TCDM_01341 – Transmembrane protein, Trypanosoma cruzi [V5DR38]

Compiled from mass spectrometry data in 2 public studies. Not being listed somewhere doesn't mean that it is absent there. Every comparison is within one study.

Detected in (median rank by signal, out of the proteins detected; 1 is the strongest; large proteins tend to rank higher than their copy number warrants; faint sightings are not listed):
cultured cells (Trypanosoma cruzi with Rattus norvegicus) [rank 990 of 3100 (1 study)]
cultured cells [rank 1700 of 3400 (2 studies, 1500 to 1800)]

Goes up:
Trypanosoma cruzi Sylvio X10 metacyclic trypomastigotes purified from culture vs Trypanosoma cruzi Sylvio X10 epimastigotes from axenic culture | metacyclic trypomastigotes vs epimastigotes | 2× (n=4)
Trypanosoma cruzi Sylvio X10 amastigotes purified from infected H9-C2 cardiomyocyte cultures vs Trypanosoma cruzi Sylvio X10 epimastigotes from axenic culture | amastigotes vs epimastigotes | 2.5× (n=4)